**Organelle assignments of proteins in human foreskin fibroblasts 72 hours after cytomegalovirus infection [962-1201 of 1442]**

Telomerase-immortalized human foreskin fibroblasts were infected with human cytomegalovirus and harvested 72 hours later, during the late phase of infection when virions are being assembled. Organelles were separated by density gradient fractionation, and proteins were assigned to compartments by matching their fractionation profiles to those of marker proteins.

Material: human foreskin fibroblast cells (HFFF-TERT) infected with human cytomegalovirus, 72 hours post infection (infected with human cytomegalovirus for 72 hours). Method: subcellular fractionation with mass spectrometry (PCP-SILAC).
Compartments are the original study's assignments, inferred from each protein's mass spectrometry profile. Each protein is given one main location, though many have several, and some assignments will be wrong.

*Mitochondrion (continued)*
- MPC2 – Mitochondrial pyruvate carrier 2 [O95563]
- MPST – 3-mercaptopyruvate sulfurtransferase [P25325]
- MRM3 – rRNA methyltransferase 3, mitochondrial [Q9HC36]
- MRPL1 – Large ribosomal subunit protein uL1m [Q9BYD6]
- MRPL10 – Large ribosomal subunit protein uL10m [Q7Z7H8]
- MRPL13 – Large ribosomal subunit protein uL13m [Q9BYD1]
- MRPL14 – Large ribosomal subunit protein uL14m [Q6P1L8]
- MRPL17 – Large ribosomal subunit protein bL17m [Q9NRX2]
- MRPL18 – Large ribosomal subunit protein uL18m [Q9H0U6]
- MRPL19 – Large ribosomal subunit protein bL19m [P49406]
- MRPL2 – Large ribosomal subunit protein uL2m [Q5T653]
- MRPL20 – Large ribosomal subunit protein bL20m [Q9BYC9]
- MRPL21 – Large ribosomal subunit protein bL21m [Q7Z2W9]
- MRPL22 – Large ribosomal subunit protein uL22m [Q9NWU5]
- MRPL23 – Large ribosomal subunit protein uL23m [Q16540]
- MRPL24 – Large ribosomal subunit protein uL24m [Q96A35]
- MRPL3 – Large ribosomal subunit protein uL3m [P09001]
- MRPL30 – Large ribosomal subunit protein uL30m [Q8TCC3]
- MRPL34 – Large ribosomal subunit protein bL34m [Q9BQ48]
- MRPL37 – Large ribosomal subunit protein mL37 [Q9BZE1]
- MRPL38 – Large ribosomal subunit protein mL38 [Q96DV4]
- MRPL39 – Large ribosomal subunit protein mL39 [Q9NYK5]
- MRPL40 – Large ribosomal subunit protein mL40 [Q9NQ50]
- MRPL41 – Large ribosomal subunit protein mL41 [Q8IXM3]
- MRPL43 – Large ribosomal subunit protein mL43 [Q8N983]
- MRPL44 – Large ribosomal subunit protein mL44 [Q9H9J2]
- MRPL45 – Large ribosomal subunit protein mL45 [Q9BRJ2]
- MRPL46 – Large ribosomal subunit protein mL46 [Q9H2W6]
- MRPL49 – Large ribosomal subunit protein mL49 [Q13405]
- MRPL50 – Large ribosomal subunit protein mL50 [Q8N5N7]
- MRPL51 – Large ribosomal subunit protein mL51 [Q4U2R6]
- MRPL53 – Large ribosomal subunit protein mL53 [Q96EL3]
- MRPL55 – Large ribosomal subunit protein mL55 [Q7Z7F7]
- MRPL57 – Large ribosomal subunit protein mL63 [Q9BQC6]
- MRPL58 – Large ribosomal subunit protein mL62 [Q14197]
- MRPS10 – Small ribosomal subunit protein uS10m [P82664]
- MRPS11 – Small ribosomal subunit protein uS11m [P82912]
- MRPS12 – Small ribosomal subunit protein uS12m [O15235]
- MRPS14 – Small ribosomal subunit protein uS14m [O60783]
- MRPS15 – Small ribosomal subunit protein uS15m [P82914]
- MRPS16 – Small ribosomal subunit protein bS16m [Q9Y3D3]
- MRPS17 – Small ribosomal subunit protein uS17m [Q9Y2R5]
- MRPS18A – Large ribosomal subunit protein mL66 [Q9NVS2]
- MRPS18B – Small ribosomal subunit protein mS40 [Q9Y676]
- MRPS2 – Small ribosomal subunit protein uS2m [Q9Y399]
- MRPS21 – Small ribosomal subunit protein bS21m [P82921]
- MRPS22 – Small ribosomal subunit protein mS22 [P82650]
- MRPS23 – Small ribosomal subunit protein mS23 [Q9Y3D9]
- MRPS26 – Small ribosomal subunit protein mS26 [Q9BYN8]
- MRPS27 – Small ribosomal subunit protein mS27 [Q92552]
- MRPS28 – Small ribosomal subunit protein bS1m [Q9Y2Q9]
- MRPS30 – Large ribosomal subunit protein mL65 [Q9NP92]
- MRPS31 – Small ribosomal subunit protein mS31 [Q92665]
- MRPS33 – Small ribosomal subunit protein mS33 [Q9Y291]
- MRPS34 – Small ribosomal subunit protein mS34 [P82930]
- MRPS35 – Small ribosomal subunit protein mS35 [P82673]
- MRPS5 – Small ribosomal subunit protein uS5m [P82675]
- MRPS6 – Small ribosomal subunit protein bS6m [P82932]
- MRPS7 – Small ribosomal subunit protein uS7m [Q9Y2R9]
- MRPS9 – Small ribosomal subunit protein uS9m [P82933]
- MRRF – Ribosome-recycling factor, mitochondrial [Q96E11]
- MSRA – Mitochondrial peptide methionine sulfoxide reductase [Q9UJ68]
- MT-CO2 – Cytochrome c oxidase subunit 2 [P00403]
- MT-CO3 – Cytochrome c oxidase subunit 3 [P00414]
- MT-ND3 – NADH-ubiquinone oxidoreductase chain 3 [P03897]
- MTARC2 – Mitochondrial amidoxime reducing component 2 [Q969Z3]
- MTCH1 – Mitochondrial carrier homolog 1 [Q9NZJ7]
- MTCH2 – Mitochondrial carrier homolog 2 [Q9Y6C9]
- MTERF4 – Transcription termination factor 4, mitochondrial [Q7Z6M4]
- MTG1 – Mitochondrial ribosome-associated GTPase 1 [Q9BT17]
- MTHFD1L – Monofunctional C1-tetrahydrofolate synthase, mitochondrial [Q6UB35]
- MTHFD2 – Bifunctional methylenetetrahydrofolate dehydrogenase/cyclohydrolase, mitochondrial [P13995]
- MTIF2 – Translation initiation factor IF-2, mitochondrial [P46199]
- MTIF3 – Translation initiation factor IF-3, mitochondrial [Q9H2K0]
- MTX1 – Metaxin-1 [Q13505]
- MTX2 – Metaxin-2 [O75431]
- NARS2 – Asparaginyl-tRNA synthetase [Q96I59]
- NAXE – NAD(P)H-hydrate epimerase [Q8NCW5]
- NDUFA10 – NADH dehydrogenase [ubiquinone] 1 alpha subcomplex subunit 10, mitochondrial [O95299]
- NDUFA11 – NADH dehydrogenase [ubiquinone] 1 alpha subcomplex subunit 11 [Q86Y39]
- NDUFA12 – NADH dehydrogenase [ubiquinone] 1 alpha subcomplex subunit 12 [Q9UI09]
- NDUFA13 – NADH dehydrogenase [ubiquinone] 1 alpha subcomplex subunit 13 [Q9P0J0]
- NDUFA2 – NADH dehydrogenase [ubiquinone] 1 alpha subcomplex subunit 2 [O43678]
- NDUFA3 – NADH dehydrogenase [ubiquinone] 1 alpha subcomplex subunit 3 [O95167]
- NDUFA4 – Cytochrome c oxidase subunit NDUFA4 [O00483]
- NDUFA5 – NADH dehydrogenase [ubiquinone] 1 alpha subcomplex subunit 5 [Q16718]
- NDUFA6 – NADH dehydrogenase [ubiquinone] 1 alpha subcomplex subunit 6 [P56556]
- NDUFA7 – NADH dehydrogenase [ubiquinone] 1 alpha subcomplex subunit 7 [O95182]
- NDUFA9 – NADH dehydrogenase [ubiquinone] 1 alpha subcomplex subunit 9, mitochondrial [Q16795]
- NDUFAB1 – Acyl carrier protein, mitochondrial [O14561]
- NDUFAF1 – Complex I intermediate-associated protein 30, mitochondrial [Q9Y375]
- NDUFAF2 – NADH dehydrogenase [ubiquinone] 1 alpha subcomplex assembly factor 2 [Q8N183]
- NDUFAF3 – NADH dehydrogenase [ubiquinone] 1 alpha subcomplex assembly factor 3 [Q9BU61]
- NDUFAF4 – NADH dehydrogenase [ubiquinone] 1 alpha subcomplex assembly factor 4 [Q9P032]
- NDUFAF7 – Protein arginine methyltransferase NDUFAF7, mitochondrial [Q7L592]
- NDUFB1 – NADH dehydrogenase [ubiquinone] 1 beta subcomplex subunit 1 [O75438]
- NDUFB10 – NADH dehydrogenase [ubiquinone] 1 beta subcomplex subunit 10 [O96000]
- NDUFB11 – NADH dehydrogenase [ubiquinone] 1 beta subcomplex subunit 11, mitochondrial [Q9NX14]
- NDUFB3 – NADH dehydrogenase [ubiquinone] 1 beta subcomplex subunit 3 [O43676]
- NDUFB5 – NADH dehydrogenase [ubiquinone] 1 beta subcomplex subunit 5, mitochondrial [O43674]
- NDUFB6 – NADH dehydrogenase [ubiquinone] 1 beta subcomplex subunit 6 [O95139]
- NDUFB8 – NADH dehydrogenase [ubiquinone] 1 beta subcomplex subunit 8, mitochondrial [O95169]
- NDUFB9 – NADH dehydrogenase [ubiquinone] 1 beta subcomplex subunit 9 [Q9Y6M9]
- NDUFC1 – NADH dehydrogenase [ubiquinone] 1 subunit C1, mitochondrial [O43677]
- NDUFC2-KCTD14 – NADH dehydrogenase [ubiquinone] 1 subunit C2, isoform 2 [E9PQ53]
- NDUFS1 – NADH-ubiquinone oxidoreductase 75 kDa subunit, mitochondrial [P28331]
- NDUFS2 – NADH dehydrogenase [ubiquinone] iron-sulfur protein 2, mitochondrial [O75306]
- NDUFS3 – NADH dehydrogenase [ubiquinone] iron-sulfur protein 3, mitochondrial [O75489]
- NDUFS4 – NADH dehydrogenase [ubiquinone] iron-sulfur protein 4, mitochondrial [O43181]
- NDUFS6 – NADH dehydrogenase [ubiquinone] iron-sulfur protein 6, mitochondrial [O75380]
- NDUFS8 – NADH dehydrogenase [ubiquinone] iron-sulfur protein 8, mitochondrial [O00217]
- NDUFV1 – NADH dehydrogenase [ubiquinone] flavoprotein 1, mitochondrial [P49821]
- NDUFV3 – NADH dehydrogenase [ubiquinone] flavoprotein 3, mitochondrial [P56181]
- NFS1 – Cysteine desulfurase [Q9Y697]
- NFU1 – NFU1 iron-sulfur cluster scaffold homolog, mitochondrial [Q9UMS0]
- NIPSNAP3A – Protein NipSnap homolog 3A [Q9UFN0]; annotated in UniProt as cytoplasm and cytosol
- NIT2 – Omega-amidase NIT2 [Q9NQR4]; annotated in UniProt as cytoplasm
- NLN – Neurolysin, mitochondrial [Q9BYT8]
- NLRX1 – NLR family member X1 [Q86UT6]
- NMES1 – Normal mucosa of esophagus-specific gene 1 protein [Q9C002]; annotated in UniProt as nucleus
- NNT – NAD(P) transhydrogenase, mitochondrial [Q13423]
- NSUN4 – 5-cytosine rRNA methyltransferase NSUN4 [Q96CB9]
- NT5DC3 – 5'-nucleotidase domain-containing protein 3 [Q86UY8]
- NTPCR – Cancer-related nucleoside-triphosphatase [Q9BSD7]
- OAT – Ornithine aminotransferase, mitochondrial [P04181]
- OCIAD1 – OCIA domain-containing protein 1 [Q9NX40]; annotated in UniProt as endosome
- OCIAD2 – OCIA domain-containing protein 2 [Q56VL3]
- OGDH – 2-oxoglutarate dehydrogenase complex component E1 [Q02218]
- OPA1 – Dynamin-like GTPase OPA1, mitochondrial [O60313]
- OXA1L – Mitochondrial inner membrane protein OXA1L [Q15070]
- OXCT1 – Succinyl-CoA:3-ketoacid coenzyme A transferase 1, mitochondrial [P55809]
- PARK7 – Parkinson disease protein 7 [Q99497]
- PARL – Presenilin-associated rhomboid-like protein, mitochondrial [Q9H300]
- PC – Pyruvate carboxylase, mitochondrial [P11498]
- PCCB – Propionyl-CoA carboxylase beta chain, mitochondrial [P05166]
- PCK2 – Phosphoenolpyruvate carboxykinase [GTP], mitochondrial [Q16822]
- PDE12 – 2',5'-phosphodiesterase 12 [Q6L8Q7]
- PDHA1 – Pyruvate dehydrogenase E1 component subunit alpha, somatic form, mitochondrial [P08559]
- PDHB – Pyruvate dehydrogenase E1 component subunit beta, mitochondrial [P11177]
- PDHX – Pyruvate dehydrogenase protein X component, mitochondrial [O00330]
- PDP1 – [Pyruvate dehydrogenase [acetyl-transferring]]-phosphatase 1, mitochondrial [Q9P0J1]
- PDPR – Pyruvate dehydrogenase phosphatase regulatory subunit, mitochondrial [Q8NCN5]
- PGAM5 – Serine/threonine-protein phosphatase PGAM5, mitochondrial [Q96HS1]
- PHB1 – Prohibitin 1 [P35232]
- PHB2 – Prohibitin-2 [Q99623]
- PITRM1 – Presequence protease, mitochondrial [Q5JRX3]
- PMPCA – Mitochondrial-processing peptidase subunit alpha [Q10713]
- PMPCB – Mitochondrial-processing peptidase subunit beta [O75439]
- PNKD – Probable thioesterase PNKD [Q8N490]
- PNPT1 – Polyribonucleotide nucleotidyltransferase 1, mitochondrial [Q8TCS8]
- POLDIP2 – Polymerase delta-interacting protein 2 [Q9Y2S7]
- PPA2 – Inorganic pyrophosphatase 2, mitochondrial [Q9H2U2]
- PPIF – Peptidyl-prolyl cis-trans isomerase F, mitochondrial [P30405]
- PRDX3 – Thioredoxin-dependent peroxide reductase, mitochondrial [P30048]
- PRDX5 – Peroxiredoxin-5, mitochondrial [P30044]
- PRORP – Mitochondrial ribonuclease P catalytic subunit [O15091]
- PTCD3 – Small ribosomal subunit protein mS39 [Q96EY7]
- PTGES2 – Prostaglandin E synthase 2 [Q9H7Z7]; annotated in UniProt as Golgi and cytoplasm
- PTPMT1 – Phosphatidylglycerophosphatase and protein-tyrosine phosphatase 1 [Q8WUK0]
- PTRHD1 – Putative peptidyl-tRNA hydrolase PTRHD1 [Q6GMV3]
- PUS1 – Pseudouridylate synthase 1 homolog [Q9Y606]
- PXMP4 – Peroxisomal membrane protein 4 [Q9Y6I8]; annotated in UniProt as peroxisome
- PYCR2 – Pyrroline-5-carboxylate reductase 2 [Q96C36]
- QRSL1 – Glutamyl-tRNA(Gln) amidotransferase subunit A, mitochondrial [Q9H0R6]
- RARS2 – Probable arginine--tRNA ligase, mitochondrial [Q5T160]
- RCC1L – RCC1-like G exchanging factor-like protein [Q96I51]
- RDH13 – Retinol dehydrogenase 13 [Q8NBN7]
- RIDA – 2-iminobutanoate/2-iminopropanoate deaminase [P52758]
- RMDN1 – Regulator of microtubule dynamics protein 1 [Q96DB5]; annotated in UniProt as cytoplasm and cytoskeleton
- ROMO1 – Reactive oxygen species modulator 1 [P60602]
- RTN4IP1 – NAD(P)H oxidoreductase RTN4IP1, mitochondrial [Q8WWV3]
- SARS2 – Serine--tRNA ligase, mitochondrial [Q9NP81]
- SCO1 – Protein SCO1 homolog, mitochondrial [O75880]
- SCO2 – Protein SCO2 homolog, mitochondrial [O43819]
- SDHA – Succinate dehydrogenase [ubiquinone] flavoprotein subunit, mitochondrial [P31040]
- SDHB – Succinate dehydrogenase [ubiquinone] iron-sulfur subunit, mitochondrial [P21912]
- SDHC – Succinate dehydrogenase cytochrome b560 subunit, mitochondrial [Q99643]
- SFXN1 – Sideroflexin-1 [Q9H9B4]
- SFXN3 – Sideroflexin-3 [Q9BWM7]
- SHMT2 – Serine hydroxymethyltransferase, mitochondrial [P34897]
- SLC25A1 – Tricarboxylate transport protein, mitochondrial [P53007]
- SLC25A10 – Mitochondrial dicarboxylate carrier [Q9UBX3]
- SLC25A11 – Mitochondrial 2-oxoglutarate/malate carrier protein [Q02978]
- SLC25A12 – Electrogenic aspartate/glutamate antiporter SLC25A12, mitochondrial [O75746]
- SLC25A13 – Electrogenic aspartate/glutamate antiporter SLC25A13, mitochondrial [Q9UJS0]
- SLC25A20 – Mitochondrial carnitine/acylcarnitine carrier protein [O43772]
- SLC25A22 – Mitochondrial glutamate carrier 1 [Q9H936]
- SLC25A3 – Solute carrier family 25 member 3 [Q00325]
- SLC25A4 – ADP/ATP translocase 1 [P12235]
- SLC25A5 – ADP/ATP translocase 2 [P05141]
- SLC25A6 – ADP/ATP translocase 3 [P12236]
- SLC30A9 – Proton-coupled zinc antiporter SLC30A9, mitochondrial [Q6PML9]
- SLIRP – SRA stem-loop-interacting RNA-binding protein, mitochondrial [Q9GZT3]
- SPATA20 – Spermatogenesis-associated protein 20 [Q8TB22]; annotated in UniProt as secreted
- SPR – Sepiapterin reductase [P35270]; annotated in UniProt as cytoplasm
- SPRYD4 – SPRY domain-containing protein 4 [Q8WW59]
- SSBP1 – Single-stranded DNA-binding protein, mitochondrial [Q04837]
- STOML2 – Stomatin-like protein 2, mitochondrial [Q9UJZ1]
- SUCLA2 – Succinate--CoA ligase [ADP-forming] subunit beta, mitochondrial [Q9P2R7]
- SUCLG1 – Succinate--CoA ligase [ADP/GDP-forming] subunit alpha, mitochondrial [P53597]
- SUOX – Sulfite oxidase, mitochondrial [P51687]
- SUPV3L1 – ATP-dependent RNA helicase SUPV3L1, mitochondrial [Q8IYB8]
- SYNJ2BP – Synaptojanin-2-binding protein [P57105]
- TAMM41 – Phosphatidate cytidylyltransferase, mitochondrial [Q96BW9]
- TARS2 – Threonine--tRNA ligase, mitochondrial [Q9BW92]
- TBRG4 – FAST kinase domain-containing protein 4 [Q969Z0]
- TFAM – Transcription factor A, mitochondrial [Q00059]
- TFB1M – Dimethyladenosine transferase 1, mitochondrial [Q8WVM0]
- TFB2M – Dimethyladenosine transferase 2, mitochondrial [Q9H5Q4]
- TIMM10 – Mitochondrial import inner membrane translocase subunit Tim10 [P62072]
- TIMM21 – Mitochondrial import inner membrane translocase subunit Tim21 [Q9BVV7]
- TIMM23B – Mitochondrial import inner membrane translocase subunit Tim23B [Q5SRD1]
- TIMM29 – Mitochondrial import inner membrane translocase subunit Tim29 [Q9BSF4]
- TIMM44 – Mitochondrial import inner membrane translocase subunit TIM44 [O43615]
- TIMM50 – Mitochondrial import inner membrane translocase subunit TIM50 [Q3ZCQ8]
- TIMM8B – Mitochondrial import inner membrane translocase subunit Tim8 B [Q9Y5J9]
- TIMM9 – Mitochondrial import inner membrane translocase subunit Tim9 [Q9Y5J7]
- TMEM11 – Transmembrane protein 11, mitochondrial [P17152]
- TMEM126A – Transmembrane protein 126A [Q9H061]
- TMEM65 – Transmembrane protein 65 [Q6PI78]
- TMEM70 – Transmembrane protein 70, mitochondrial [Q9BUB7]
- TOMM22 – Mitochondrial import receptor subunit TOM22 homolog [Q9NS69]
- TOMM40 – Mitochondrial import receptor subunit TOM40 homolog [O96008]
- TOMM5 – Mitochondrial import receptor subunit TOM5 homolog [Q8N4H5]
- TRAP1 – Heat shock protein 75 kDa, mitochondrial [Q12931]
- TRMT10C – tRNA methyltransferase 10 homolog C [Q7L0Y3]
- TRMT61B – tRNA (adenine(58)-N(1))-methyltransferase, mitochondrial [Q9BVS5]
- TRNT1 – CCA tRNA nucleotidyltransferase 1, mitochondrial [Q96Q11]
- TSFM – Elongation factor Ts, mitochondrial [P43897]
- TSPO – Translocator protein [P30536]
- TST – Thiosulfate sulfurtransferase [Q16762]
- TTC19 – Tetratricopeptide repeat protein 19, mitochondrial [Q6DKK2]
- TUFM – Elongation factor Tu, mitochondrial [P49411]
- TXNRD2 – Thioredoxin reductase 2, mitochondrial [Q9NNW7]
- UQCC1 – Ubiquinol-cytochrome c reductase complex assembly factor 1 [Q9NVA1]
- UQCC2 – Ubiquinol-cytochrome c reductase complex assembly factor 2 [Q9BRT2]
- UQCC4 – Ubiquinol-cytochrome c reductase complex assembly factor 4 [Q4G0I0]
- UQCRB – Cytochrome b-c1 complex subunit 7 [P14927]
- VDAC2 – Non-selective voltage-gated ion channel VDAC2 [P45880]
- VDAC3 – Non-selective voltage-gated ion channel VDAC3 [Q9Y277]